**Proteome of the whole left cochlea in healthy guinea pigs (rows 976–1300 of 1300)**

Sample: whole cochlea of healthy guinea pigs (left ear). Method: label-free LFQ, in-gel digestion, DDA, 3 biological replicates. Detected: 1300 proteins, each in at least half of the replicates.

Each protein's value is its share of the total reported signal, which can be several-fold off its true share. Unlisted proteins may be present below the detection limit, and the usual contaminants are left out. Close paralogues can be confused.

976. ILF3 (Interleukin enhancer binding factor 3)	18 ppm, detected in 2 of 3
977. MACF1 (Microtubule actin crosslinking factor 1)	18 ppm
978. GRHPR (Glyoxylate and hydroxypyruvate reductase)	18 ppm
979. Trim28 (Tripartite motif containing 28)	18 ppm
980. SPARCL1 (SPARC-like protein 1)	18 ppm
981. Rplp0 (60S acidic ribosomal protein P0)	18 ppm, detected in 2 of 3
982. FN3KRP (protein-ribulosamine 3-kinase (EC 2.7.1.172))	17 ppm, detected in 2 of 3
983. GSTA4 (glutathione transferase (EC 2.5.1.18))	17 ppm, detected in 2 of 3
984. Lrpprc (Pentacotripeptide-repeat region of PRORP domain-containing protein)	17 ppm
985. RPL23 (Large ribosomal subunit protein uL14 (60S ribosomal protein L23))	17 ppm, detected in 2 of 3
986. SFXN1 (Sidoreflexin)	17 ppm
987. BCAS1 (Breast carcinoma amplified sequence 1)	17 ppm
988. RPS19 (Small ribosomal subunit protein eS19 (40S ribosomal protein S19))	17 ppm, detected in 2 of 3
989. CALD1 (Caldesmon 1)	17 ppm
990. APP (Amyloid-beta precursor protein)	17 ppm
991. CPM (Carboxypeptidase M)	17 ppm
992. RAD23B (UV excision repair protein RAD23)	17 ppm
993. HNRNPF (Heterogeneous nuclear ribonucleoprotein F)	17 ppm, detected in 2 of 3
994. LGALS3 (Galectin)	17 ppm, detected in 2 of 3
995. RCN1 (Reticulocalbin 1)	17 ppm
996. ALCAM (CD166 antigen (Activated leukocyte cell adhesion molecule))	17 ppm
997. SNRPB2 (Small nuclear ribonucleoprotein polypeptide B2)	17 ppm, detected in 2 of 3
998. ACADM (medium-chain acyl-CoA dehydrogenase (EC 1.3.8.7))	17 ppm, detected in 2 of 3
999. ITGA10 (Integrin subunit alpha 10)	16 ppm
1000. EMC1 (ER membrane protein complex subunit 1)	16 ppm
1001. RAB8A (RAB8A, member RAS oncogene family)	16 ppm
1002. CLTA (Clathrin light chain)	16 ppm
1003. DARS1 (Aspartate--tRNA ligase, cytoplasmic (EC 6.1.1.12) (Aspartyl-tRNA synthetase))	16 ppm
1004. APEH (Acylamino-acid-releasing enzyme (EC 3.4.19.1) (Acyl-peptide hydrolase) (Acylaminoacyl-peptidase))	16 ppm
1005. MGLL (Monoglyceride lipase)	16 ppm
1006. PSMD8 (26S proteasome non-ATPase regulatory subunit 8)	16 ppm
1007. ACOT13 (Acyl-CoA thioesterase 13)	16 ppm, detected in 2 of 3
1008. H0VEH1 (Nipsnap homolog 3A)	16 ppm
1009. MAPK3 (Mitogen-activated protein kinase (EC 2.7.11.24))	16 ppm
1010. ROCK2 (Rho-associated protein kinase (EC 2.7.11.1))	16 ppm
1011. NPTN (Neuroplastin)	16 ppm
1012. HEBP1 (Heme-binding protein 1)	16 ppm, detected in 2 of 3
1013. APMAP (Adipocyte plasma membrane-associated protein)	16 ppm
1014. DNM3 (dynamin GTPase (EC 3.6.5.5))	16 ppm, detected in 2 of 3
1015. F12 (Coagulation factor XII)	16 ppm
1016. AK2 (Adenylate kinase 2, mitochondrial (AK 2) (EC 2.7.4.3) (ATP-AMP transphosphorylase 2) (ATP:AMP phosphotransferase) (Adenylate monophosphate kinase))	16 ppm
1017. COX6B1 (Cytochrome c oxidase subunit)	16 ppm, detected in 2 of 3
1018. NCKAP1 (Nck-associated protein 1)	16 ppm
1019. ANXA7 (Annexin)	15 ppm, detected in 2 of 3
1020. ERO1A (ERO1-like protein alpha (Endoplasmic reticulum oxidoreductase alpha) (Oxidoreductin-1-L-alpha))	15 ppm
1021. TARDBP (TAR DNA-binding protein 43)	15 ppm, detected in 2 of 3
1022. REEP5 (Receptor expression-enhancing protein)	15 ppm, detected in 2 of 3
1023. FKBP9 (peptidylprolyl isomerase (EC 5.2.1.8))	15 ppm
1024. CEND1 (Cell cycle exit and neuronal differentiation 1)	15 ppm
1025. ACAD8 (Acyl-CoA dehydrogenase family member 8)	15 ppm
1026. RBP1 (Retinol binding protein 1)	15 ppm, detected in 2 of 3
1027. ZPLD1 (Zona pellucida-like domain-containing protein 1 (Cupulin))	15 ppm, detected in 2 of 3
1028. SOST (Sclerostin)	15 ppm
1029. NDUFA12 (NADH dehydrogenase [ubiquinone] 1 alpha subcomplex subunit 12)	15 ppm, detected in 2 of 3
1030. ITPR3 (Inositol 1,4,5-trisphosphate receptor)	15 ppm
1031. COPE (Coatomer subunit epsilon)	15 ppm, detected in 2 of 3
1032. USP14 (Ubiquitin carboxyl-terminal hydrolase (EC 3.4.19.12))	14 ppm
1033. GALK1 (Galactokinase 1)	14 ppm, detected in 2 of 3
1034. PSPC1 (Paraspeckle component 1)	14 ppm
1035. ERP44 (Endoplasmic reticulum protein 44)	14 ppm, detected in 2 of 3
1036. F2 (Prothrombin (EC 3.4.21.5) (Coagulation factor II))	14 ppm, detected in 2 of 3
1037. CTHRC1 (Collagen triple helix repeat containing 1)	14 ppm, detected in 2 of 3
1038. TFRC (Transferrin receptor protein 1)	14 ppm, detected in 2 of 3
1039. HNRNPA0 (Heterogeneous nuclear ribonucleoprotein A0)	14 ppm
1040. NRAS (GTPase NRas)	14 ppm, detected in 2 of 3
1041. H0W515 (Large ribosomal subunit protein uL22 (60S ribosomal protein L17))	14 ppm, detected in 2 of 3
1042. PSMC5 (26S proteasome regulatory subunit 8 (26S proteasome AAA-ATPase subunit RPT6) (Proteasome 26S subunit ATPase 5) (Proteasome subunit p45) (p45/SUG))	14 ppm, detected in 2 of 3
1043. UGT8 (UDP glycosyltransferase 8)	14 ppm
1044. ADPRS (ADP-ribosylhydrolase ARH3)	14 ppm, detected in 2 of 3
1045. PTPN11 (Tyrosine-protein phosphatase non-receptor type (EC 3.1.3.48))	14 ppm
1046. EIF3L (Eukaryotic translation initiation factor 3 subunit L)	14 ppm
1047. PDLIM5 (PDZ and LIM domain 5)	14 ppm, detected in 2 of 3
1048. SPTA1 (Spectrin alpha, erythrocytic 1)	14 ppm
1049. COPG1 (Coatomer subunit gamma)	13 ppm
1050. CRK (CRK proto-oncogene, adaptor protein)	13 ppm
1051. SARS1 (serine--tRNA ligase (EC 6.1.1.11) (Seryl-tRNA synthetase) (Seryl-tRNA(Ser/Sec) synthetase))	13 ppm
1052. PDK3 (Protein-serine/threonine kinase (EC 2.7.11.-))	13 ppm, detected in 2 of 3
1053. PPP3CA (Serine/threonine-protein phosphatase (EC 3.1.3.16))	13 ppm
1054. CMAS (N-acylneuraminate cytidylyltransferase (EC 2.7.7.43) (CMP-N-acetylneuraminic acid synthase))	13 ppm
1055. PSMB3 (Proteasome subunit beta)	13 ppm, detected in 2 of 3
1056. PSMB5 (Proteasome subunit beta)	13 ppm, detected in 2 of 3
1057. HSD17B2 (Hydroxysteroid 17-beta dehydrogenase 2)	13 ppm
1058. EEA1 (Early endosome antigen 1)	13 ppm
1059. PCYOX1L (Prenylcysteine oxidase 1 like)	13 ppm, detected in 2 of 3
1060. CD55 (Complement decay-accelerating factor)	13 ppm, detected in 2 of 3
1061. COTL1 (Coactosin like F-actin binding protein 1)	13 ppm, detected in 2 of 3
1062. NIPSNAP1 (Nipsnap homolog 1)	13 ppm, detected in 2 of 3
1063. MMUT (Methylmalonyl-CoA mutase, mitochondrial (EC 5.4.99.2) (Methylmalonyl-CoA isomerase))	13 ppm, detected in 2 of 3
1064. COL18A1 (Collagen type XVIII alpha 1 chain)	13 ppm, detected in 2 of 3
1065. NID2 (Nidogen 2)	13 ppm
1066. EPHX1 (Epoxide hydrolase (EC 3.3.2.9))	13 ppm, detected in 2 of 3
1067. Acaa1 (Acetyl-CoA acyltransferase 1)	12 ppm
1068. CAV1 (Caveolin)	12 ppm, detected in 2 of 3
1069. PARVA (Parvin alpha)	12 ppm
1070. RRAS (RAS related)	12 ppm
1071. IBSP (Bone sialoprotein 2 (Bone sialoprotein II) (Cell-binding sialoprotein) (Integrin-binding sialoprotein))	12 ppm, detected in 2 of 3
1072. YARS1 (Tyrosine--tRNA ligase (EC 6.1.1.1) (Tyrosyl-tRNA synthetase))	12 ppm
1073. EPCAM (Epithelial cell adhesion molecule (Tumor-associated calcium signal transducer 1))	12 ppm, detected in 2 of 3
1074. NDUFA2 (NADH dehydrogenase [ubiquinone] 1 alpha subcomplex subunit 2)	12 ppm, detected in 2 of 3
1075. NHLRC2 (NHL repeat containing 2)	12 ppm
1076. RPL15 (Ribosomal protein L15)	12 ppm, detected in 2 of 3
1077. DOCK1 (Dedicator of cytokinesis 1)	12 ppm
1078. SNRPD1 (Small nuclear ribonucleoprotein Sm D1 (snRNP core protein D1))	12 ppm, detected in 2 of 3
1079. CNPY2 (Canopy FGF signaling regulator 2)	12 ppm, detected in 2 of 3
1080. TNS3 (Tensin 3)	11 ppm
1081. BDH1 (D-beta-hydroxybutyrate dehydrogenase, mitochondrial (EC 1.1.1.30) (3-hydroxybutyrate dehydrogenase))	11 ppm
1082. SRPRB (Signal recognition particle receptor subunit beta)	11 ppm, detected in 2 of 3
1083. SLC16A1 (Monocarboxylate transporter 1 (Solute carrier family 16 member 1))	11 ppm
1084. RPRD1B (Regulation of nuclear pre-mRNA domain-containing protein)	11 ppm
1085. ABCA9 (ATP binding cassette subfamily A member 9)	11 ppm, detected in 2 of 3
1086. NAPRT (Nicotinate phosphoribosyltransferase (EC 6.3.4.21))	11 ppm
1087. ANKFY1 (Ankyrin repeat and FYVE domain containing 1)	11 ppm, detected in 2 of 3
1088. PRPH (Peripherin)	11 ppm, detected in 2 of 3
1089. LAMA1 (Laminin subunit alpha 1)	11 ppm
1090. H0V0F4 (Ig-like domain-containing protein)	11 ppm
1091. ECHDC2 (Enoyl-CoA hydratase domain containing 2)	11 ppm, detected in 2 of 3
1092. TAGLN3 (Transgelin)	11 ppm, detected in 2 of 3
1093. PGLYRP2 (Peptidoglycan recognition protein 2)	11 ppm
1094. CAND1 (Cullin-associated NEDD8-dissociated protein 1 (Cullin-associated and neddylation-dissociated protein 1))	11 ppm
1095. ENPEP (Aminopeptidase (EC 3.4.11.-))	11 ppm
1096. H0VE95 (Translationally-controlled tumor protein)	11 ppm, detected in 2 of 3
1097. CHMP4B (Charged multivesicular body protein 4B)	11 ppm, detected in 2 of 3
1098. ITGA2 (Integrin subunit alpha 2)	11 ppm
1099. AKR1E2 (1,5-anhydro-D-fructose reductase (EC 1.1.1.263) (Aldo-keto reductase family 1 member C-like protein 2) (Aldo-keto reductase family 1 member E2))	11 ppm
1100. AQP1 (Aquaporin-1 (Aquaporin-CHIP) (Water channel protein for red blood cells and kidney proximal tubule))	11 ppm, detected in 2 of 3
1101. PLS1 (Plastin 1)	11 ppm
1102. H1-0 (Histone H1.0 (Histone H1(0)))	11 ppm, detected in 2 of 3
1103. TMEM43 (Transmembrane protein 43)	11 ppm, detected in 2 of 3
1104. MLEC (Malectin)	11 ppm, detected in 2 of 3
1105. COPS3 (COP9 signalosome complex subunit 3)	11 ppm
1106. ERGIC1 (Endoplasmic reticulum-Golgi intermediate compartment protein)	10 ppm
1107. PLXDC2 (Plexin domain containing 2)	10 ppm
1108. PRKAR1A (cAMP-dependent protein kinase type I-alpha regulatory subunit)	10 ppm
1109. ALDH3A2 (Aldehyde dehydrogenase)	10 ppm, detected in 2 of 3
1110. FOLR1 (Folate receptor alpha)	10 ppm, detected in 2 of 3
1111. SNTB1 (Syntrophin beta 1)	10 ppm
1112. C5 (Complement C5)	10 ppm
1113. NOC2L (Nucleolar complex protein 2 homolog)	10 ppm, detected in 2 of 3
1114. PON1 (Paraoxonase (EC 3.1.1.2))	10 ppm
1115. AIP (AH receptor-interacting protein (Aryl-hydrocarbon receptor-interacting protein))	10 ppm, detected in 2 of 3
1116. TPP2 (Tripeptidyl-peptidase 2 (EC 3.4.14.10) (Tripeptidyl aminopeptidase))	10 ppm, detected in 2 of 3
1117. MYO1B (Myosin IB)	10 ppm
1118. OLFML3 (Olfactomedin like 3)	10 ppm
1119. F13A1 (Coagulation factor XIII A chain)	10 ppm, detected in 2 of 3
1120. LASP1 (LIM and SH3 domain protein 1)	9.9 ppm, detected in 2 of 3
1121. MPI (Mannose-6-phosphate isomerase (EC 5.3.1.8))	9.6 ppm
1122. EPDR1 (Mammalian ependymin-related protein 1)	9.4 ppm, detected in 2 of 3
1123. TIMM50 (Mitochondrial import inner membrane translocase subunit TIM50)	9.4 ppm, detected in 2 of 3
1124. CSPG4 (Chondroitin sulfate proteoglycan 4)	9.3 ppm, detected in 2 of 3
1125. RANBP2 (RAN binding protein 2)	9.3 ppm
1126. SCCPDH (Saccharopine dehydrogenase-like oxidoreductase)	9.2 ppm
1127. ACSL6 (Long-chain-fatty-acid--CoA ligase (EC 6.2.1.15) (EC 6.2.1.3) (Acyl-CoA synthetase) (Long-chain acyl-CoA synthetase))	9.1 ppm
1128. PSMD1 (26S proteasome non-ATPase regulatory subunit 1)	9.1 ppm
1129. GCN1 (GCN1 activator of EIF2AK4)	9 ppm
1130. ITGA1 (Integrin subunit alpha 1)	9 ppm
1131. JUP (Junction plakoglobin)	8.9 ppm
1132. PMM2 (Phosphomannomutase (EC 5.4.2.8))	8.9 ppm
1133. PSMD3 (Proteasome 26S subunit, non-ATPase 3)	8.9 ppm
1134. RRBP1 (Ribosome binding protein 1)	8.9 ppm, detected in 2 of 3
1135. DCLK1 (Doublecortin like kinase 1)	8.8 ppm, detected in 2 of 3
1136. RPS26 (40S ribosomal protein S26)	8.7 ppm, detected in 2 of 3
1137. ERMP1 (Endoplasmic reticulum metallopeptidase 1)	8.7 ppm
1138. LOC100713781 (Prealbumin-like fold domain-containing protein)	8.7 ppm
1139. TKFC (Triokinase/FMN cyclase (EC 2.7.1.28) (EC 2.7.1.29) (EC 4.6.1.15) (Bifunctional ATP-dependent dihydroxyacetone kinase/FAD-AMP lyase (cyclizing)))	8.7 ppm
1140. ACSS1 (Acetyl-coenzyme A synthetase (EC 6.2.1.1))	8.6 ppm
1141. CYB5B (Cytochrome b5 type B)	8.6 ppm, detected in 2 of 3
1142. NME1 (Nucleoside diphosphate kinase (EC 2.7.4.6))	8.6 ppm, detected in 2 of 3
1143. SUSD2 (Sushi domain containing 2)	8.5 ppm, detected in 2 of 3
1144. SEC24D (SEC24 homolog D, COPII coat complex component)	8.5 ppm
1145. NRBP1 (Nuclear receptor binding protein 1)	8.4 ppm
1146. MYBPH (Myosin binding protein H)	8.2 ppm, detected in 2 of 3
1147. PFDN2 (Prefoldin subunit 2)	8.2 ppm, detected in 2 of 3
1148. Ipo5 (Importin N-terminal domain-containing protein)	8.2 ppm
1149. DPYSL5 (Dihydropyrimidinase like 5)	8.1 ppm
1150. PLTP (Phospholipid transfer protein)	8 ppm, detected in 2 of 3
1151. SNTB2 (Syntrophin beta 2)	8 ppm
1152. TRAP1 (TNF receptor associated protein 1)	8 ppm, detected in 2 of 3
1153. CDIPT (CDP-diacylglycerol--inositol 3-phosphatidyltransferase (EC 2.7.8.11))	7.9 ppm
1154. PLOD1 (Procollagen-lysine,2-oxoglutarate 5-dioxygenase 1 (EC 1.14.11.4) (Lysyl hydroxylase 1))	7.9 ppm, detected in 2 of 3
1155. TAGLN (Transgelin)	7.9 ppm, detected in 2 of 3
1156. ND4 (NADH-ubiquinone oxidoreductase chain 4 (EC 7.1.1.2))	7.9 ppm
1157. CPT2 (Carnitine O-palmitoyltransferase 2, mitochondrial (EC 2.3.1.21) (Carnitine palmitoyltransferase II))	7.7 ppm
1158. LOC100717337 (MX dynamin like GTPase 1)	7.7 ppm, detected in 2 of 3
1159. MVK (Mevalonate kinase (MK) (EC 2.7.1.36))	7.7 ppm
1160. GUK1 (guanylate kinase (EC 2.7.4.8))	7.7 ppm, detected in 2 of 3
1161. ENAH (ENAH actin regulator)	7.6 ppm
1162. LOC100713681 (Asparagine synthetase [glutamine-hydrolyzing] (EC 6.3.5.4))	7.5 ppm
1163. ELMO1 (Engulfment and cell motility 1)	7.5 ppm, detected in 2 of 3
1164. RCN3 (Reticulocalbin 3)	7.4 ppm, detected in 2 of 3
1165. IGSF8 (Immunoglobulin superfamily member 8)	7.3 ppm, detected in 2 of 3
1166. CPN2 (Carboxypeptidase N subunit 2)	7.3 ppm, detected in 2 of 3
1167. PRPF8 (Pre-mRNA processing factor 8)	7.3 ppm, detected in 2 of 3
1168. A0A286XK82 (ADP-ribosylation factor)	7.3 ppm, detected in 2 of 3
1169. DHTKD1 (2-oxoadipate dehydrogenase complex component E1)	7.3 ppm, detected in 2 of 3
1170. CNTN1 (Contactin-1)	7.2 ppm
1171. PLPP1 (Phospholipid phosphatase 1)	7.2 ppm
1172. PSMD5 (26S proteasome non-ATPase regulatory subunit 5)	7.2 ppm, detected in 2 of 3
1173. PCCB (Propionyl-CoA carboxylase beta chain, mitochondrial (EC 6.4.1.3) (Propanoyl-CoA:carbon dioxide ligase subunit beta))	7.1 ppm, detected in 2 of 3
1174. SF3B1 (Splicing factor 3b subunit 1)	7.1 ppm
1175. rab3a (Ras-related protein Rab-3)	7.1 ppm, detected in 2 of 3
1176. ISOC2 (Isochorismatase domain-containing protein 2)	7.1 ppm, detected in 2 of 3
1177. CUL4B (Cullin 4B)	7 ppm
1178. SEC24A (SEC24 homolog A, COPII coat complex component)	7 ppm, detected in 2 of 3
1179. NUP93 (Nuclear pore complex protein Nup93)	6.9 ppm, detected in 2 of 3
1180. FYN (Tyrosine-protein kinase (EC 2.7.10.2))	6.7 ppm
1181. STOM (Stomatin)	6.7 ppm, detected in 2 of 3
1182. BROX (BRO1 domain-containing protein BROX (BRO1 domain- and CAAX motif-containing protein))	6.7 ppm, detected in 2 of 3
1183. NPLOC4 (NPL4 homolog, ubiquitin recognition factor)	6.7 ppm
1184. ARL6IP5 (PRA1 family protein)	6.5 ppm
1185. TTC38 (Tetratricopeptide repeat protein 38)	6.4 ppm, detected in 2 of 3
1186. GBA1 (Glucosylceramidase (EC 3.2.1.45))	6.4 ppm
1187. AIF1L (Allograft inflammatory factor 1 like)	6.3 ppm, detected in 2 of 3
1188. CDH13 (Cadherin-13)	6.3 ppm
1189. AP2A1 (AP-2 complex subunit alpha)	6.3 ppm
1190. XPNPEP1 (X-prolyl aminopeptidase 1)	6.3 ppm, detected in 2 of 3
1191. FABP3 (Fatty acid-binding protein, heart (Fatty acid-binding protein 3) (Heart-type fatty acid-binding protein))	6.3 ppm
1192. SORL1 (Sortilin-related receptor)	6.2 ppm, detected in 2 of 3
1193. MAPK14 (Mitogen-activated protein kinase 14)	6.2 ppm
1194. NUDT21 (Cleavage and polyadenylation specificity factor subunit 5)	6.2 ppm, detected in 2 of 3
1195. EFHD2 (EF-hand domain family member D2)	6.1 ppm
1196. Rpl9 (Large ribosomal subunit protein uL6 (60S ribosomal protein L9))	6 ppm, detected in 2 of 3
1197. STK39 (non-specific serine/threonine protein kinase (EC 2.7.11.1))	5.9 ppm
1198. LAMA5 (Laminin subunit alpha 5)	5.8 ppm, detected in 2 of 3
1199. TMOD1 (Tropomodulin 1)	5.7 ppm, detected in 2 of 3
1200. Rpl22 (Large ribosomal subunit protein eL22 (60S ribosomal protein L22))	5.7 ppm, detected in 2 of 3
1201. ATP6V0A1 (V-type proton ATPase subunit a)	5.7 ppm
1202. P3H1 (procollagen-proline 3-dioxygenase (EC 1.14.11.7))	5.7 ppm
1203. ENPP6 (Glycerophosphocholine cholinephosphodiesterase ENPP6)	5.5 ppm, detected in 2 of 3
1204. NUP155 (Nucleoporin 155)	5.4 ppm
1205. NDUFS7 (NADH dehydrogenase [ubiquinone] iron-sulfur protein 7, mitochondrial (Complex I-20kD) (NADH-ubiquinone oxidoreductase 20 kDa subunit))	5.4 ppm, detected in 2 of 3
1206. FAM114A1 (Family with sequence similarity 114 member A1)	5.4 ppm
1207. STT3A (Dolichyl-diphosphooligosaccharide--protein glycosyltransferase subunit STT3A (EC 2.4.99.18))	5.3 ppm
1208. UBA6 (E1 ubiquitin-activating enzyme (EC 6.2.1.45))	5.3 ppm
1209. A0A286XSX1 (ATP binding cassette subfamily B member 1)	5.3 ppm
1210. MAP1B (Microtubule associated protein 1B)	5.2 ppm
1211. PAK2 (non-specific serine/threonine protein kinase (EC 2.7.11.1))	5.2 ppm
1212. A0A286XHY0 (Tripartite motif containing 28)	5.1 ppm, detected in 2 of 3
1213. ADGRE5 (Adhesion G protein-coupled receptor E5)	5.1 ppm
1214. EMILIN1 (Elastin microfibril interfacer 1)	5 ppm, detected in 2 of 3
1215. HMBS (hydroxymethylbilane synthase (EC 2.5.1.61) (Hydroxymethylbilane synthase))	5 ppm
1216. VAC14 (Protein VAC14 homolog)	5 ppm
1217. EIF2S1 (Eukaryotic translation initiation factor 2 subunit 1 (Eukaryotic translation initiation factor 2 subunit alpha))	4.9 ppm, detected in 2 of 3
1218. RPTOR (Regulatory associated protein of MTOR complex 1)	4.9 ppm, detected in 2 of 3
1219. RPS15A (Small ribosomal subunit protein uS8 (40S ribosomal protein S15a))	4.8 ppm, detected in 2 of 3
1220. A0A286XWR4 (TPD52 like 2)	4.8 ppm, detected in 2 of 3
1221. ITGB3 (Integrin beta)	4.8 ppm, detected in 2 of 3
1222. MVP (Major vault protein)	4.8 ppm, detected in 2 of 3
1223. RPS12 (40S ribosomal protein S12)	4.7 ppm, detected in 2 of 3
1224. ARCN1 (Coatomer subunit delta)	4.6 ppm, detected in 2 of 3
1225. NAPB (NSF attachment protein beta)	4.6 ppm, detected in 2 of 3
1226. SAR1B (GTP-binding protein SAR1b)	4.6 ppm, detected in 2 of 3
1227. LNPEP (Leucyl and cystinyl aminopeptidase)	4.4 ppm, detected in 2 of 3
1228. SMC1A (Structural maintenance of chromosomes protein)	4.4 ppm, detected in 2 of 3
1229. SRPX (Sushi repeat containing protein X-linked)	4.3 ppm
1230. AEBP1 (AE binding protein 1)	4.1 ppm, detected in 2 of 3
1231. LCMT1 (Leucine carboxyl methyltransferase 1 (EC 2.1.1.233))	4.1 ppm, detected in 2 of 3
1232. Rbbp4 (RB binding protein 4, chromatin remodeling factor)	4.1 ppm, detected in 2 of 3
1233. VPS45 (Vacuolar protein sorting 45 homolog)	4.1 ppm, detected in 2 of 3
1234. HGS (Hepatocyte growth factor-regulated tyrosine kinase substrate)	4 ppm, detected in 2 of 3
1235. ABCD3 (ATP binding cassette subfamily D member 3)	4 ppm
1236. UGDH (UDP-glucose 6-dehydrogenase (EC 1.1.1.22))	3.9 ppm
1237. SLC12A4 (Solute carrier family 12 member 4)	3.9 ppm
1238. KPNA4 (Importin subunit alpha)	3.8 ppm
1239. TNPO2 (Transportin 2)	3.7 ppm, detected in 2 of 3
1240. NDUFA11 (NADH dehydrogenase [ubiquinone] 1 alpha subcomplex subunit 11 (Complex I-B14.7) (NADH-ubiquinone oxidoreductase subunit B14.7))	3.7 ppm, detected in 2 of 3
1241. CUL5 (Cullin-5)	3.6 ppm, detected in 2 of 3
1242. FLNC (Filamin C)	3.6 ppm, detected in 2 of 3
1243. C1QA (Complement C1q subcomponent subunit A)	3.6 ppm, detected in 2 of 3
1244. SLC29A1 (Solute carrier family 29 member 1 (Augustine blood group))	3.5 ppm
1245. PIGS (Phosphatidylinositol glycan anchor biosynthesis class S)	3.5 ppm
1246. MAPRE3 (Microtubule associated protein RP/EB family member 3)	3.4 ppm, detected in 2 of 3
1247. Apoo (MICOS complex subunit)	3.4 ppm, detected in 2 of 3
1248. CNN3 (Calponin)	3.4 ppm, detected in 2 of 3
1249. SRP72 (Signal recognition particle subunit SRP72)	3.3 ppm
1250. MOGS (Mannosyl-oligosaccharide glucosidase (EC 3.2.1.106))	3.3 ppm, detected in 2 of 3
1251. HEXA (Beta-hexosaminidase (EC 3.2.1.52))	3.3 ppm, detected in 2 of 3
1252. ITIH5 (Inter-alpha-trypsin inhibitor heavy chain 5)	3.2 ppm, detected in 2 of 3
1253. COASY (Coenzyme A synthase)	3.2 ppm, detected in 2 of 3
1254. SEC61A1 (Protein transport protein Sec61 subunit alpha isoform 1)	3.2 ppm
1255. Api5 (Apoptosis inhibitor 5)	3.2 ppm, detected in 2 of 3
1256. Rtn1 (Reticulon)	3.1 ppm, detected in 2 of 3
1257. CSDE1 (Cold shock domain containing E1)	3.1 ppm, detected in 2 of 3
1258. A0A286XBT6 (Immunoglobulin I-set domain-containing protein)	3 ppm, detected in 2 of 3
1259. PDPR (Pyruvate dehydrogenase phosphatase regulatory subunit)	3 ppm, detected in 2 of 3
1260. MYH10 (Myosin heavy chain 10)	3 ppm, detected in 2 of 3
1261. SLC25A22 (Mitochondrial glutamate carrier 1 (Glutamate/H(+) symporter 1) (Solute carrier family 25 member 22))	2.9 ppm
1262. OXSR1 (Serine/threonine-protein kinase OSR1 (EC 2.7.11.1) (Oxidative stress-responsive 1 protein))	2.9 ppm
1263. AK4 (Adenylate kinase 4, mitochondrial (AK 4) (EC 2.7.4.10) (EC 2.7.4.6) (Adenylate kinase 3-like) (GTP:AMP phosphotransferase AK4))	2.9 ppm, detected in 2 of 3
1264. PDCD6 (Programmed cell death 6)	2.8 ppm, detected in 2 of 3
1265. GNA11 (Guanine nucleotide-binding protein subunit alpha-11)	2.8 ppm, detected in 2 of 3
1266. EIF3M (Eukaryotic translation initiation factor 3 subunit M)	2.8 ppm, detected in 2 of 3
1267. SF3B3 (Splicing factor 3B subunit 3)	2.7 ppm, detected in 2 of 3
1268. H0UYD1 (Large ribosomal subunit protein uL16 (60S ribosomal protein L10) (Ribosomal protein L10))	2.6 ppm, detected in 2 of 3
1269. NADH1 (NADH-ubiquinone oxidoreductase chain 1 (EC 7.1.1.2))	2.6 ppm, detected in 2 of 3
1270. RHOT1 (Mitochondrial Rho GTPase (EC 3.6.5.-))	2.5 ppm, detected in 2 of 3
1271. LOC100725052 (Peptidase M60 domain-containing protein)	2.5 ppm, detected in 2 of 3
1272. MRC1 (Mannose receptor C-type 1)	2.5 ppm, detected in 2 of 3
1273. PCOLCE (Procollagen C-endopeptidase enhancer)	2.4 ppm, detected in 2 of 3
1274. SNTA1 (Syntrophin alpha 1)	2.3 ppm
1275. Stat5b (Signal transducer and activator of transcription)	2.2 ppm, detected in 2 of 3
1276. STX1B (Syntaxin-1B)	2.2 ppm, detected in 2 of 3
1277. TXNRD1 (thioredoxin-disulfide reductase (EC 1.8.1.9))	2.1 ppm
1278. MAP1A (Microtubule associated protein 1A)	2.1 ppm, detected in 2 of 3
1279. STK38 (Serine/threonine kinase 38)	2.1 ppm
1280. ACSL3 (long-chain-fatty-acid--CoA ligase (EC 6.2.1.3))	2.1 ppm, detected in 2 of 3
1281. DLG1 (Discs large MAGUK scaffold protein 1)	2 ppm, detected in 2 of 3
1282. ARPIN (Arpin)	1.9 ppm, detected in 2 of 3
1283. THBS4 (Thrombospondin 4)	1.9 ppm
1284. VBP1 (Prefoldin subunit 3)	1.9 ppm, detected in 2 of 3
1285. MECP2 (Methyl-CpG binding protein 2)	1.9 ppm, detected in 2 of 3
1286. TRIM2 (Tripartite motif-containing protein 2 (EC 2.3.2.27) (E3 ubiquitin-protein ligase TRIM2) (RING-type E3 ubiquitin transferase TRIM2))	1.8 ppm
1287. PANX3 (Pannexin)	1.8 ppm, detected in 2 of 3
1288. UAP1 (UDP-N-acetylglucosamine pyrophosphorylase 1)	1.8 ppm, detected in 2 of 3
1289. TMED2 (Transmembrane p24 trafficking protein 2)	1.7 ppm, detected in 2 of 3
1290. NCBP1 (Nuclear cap binding protein subunit 1)	1.6 ppm, detected in 2 of 3
1291. LVRN (Aminopeptidase (EC 3.4.11.-))	1.5 ppm, detected in 2 of 3
1292. GAA (Lysosomal alpha-glucosidase (EC 3.2.1.20) (Acid maltase))	1.5 ppm, detected in 2 of 3
1293. S100A11 (Protein S100 (S100 calcium-binding protein))	1.5 ppm, detected in 2 of 3
1294. H0VBK1 (Heterogeneous nuclear ribonucleoprotein U like 1)	1.4 ppm, detected in 2 of 3
1295. HACL1 (2-hydroxyacyl-CoA lyase 1)	1.4 ppm
1296. NELFCD (Negative elongation factor complex member C/D)	1.3 ppm
1297. ARVCF (ARVCF delta catenin family member)	1.2 ppm, detected in 2 of 3
1298. AP2M1 (AP-2 complex subunit mu)	1.1 ppm, detected in 2 of 3
1299. KLC4 (Kinesin light chain)	1.1 ppm, detected in 2 of 3
1300. PLCB3 (1-phosphatidylinositol 4,5-bisphosphate phosphodiesterase (EC 3.1.4.11))	0.85 ppm, detected in 2 of 3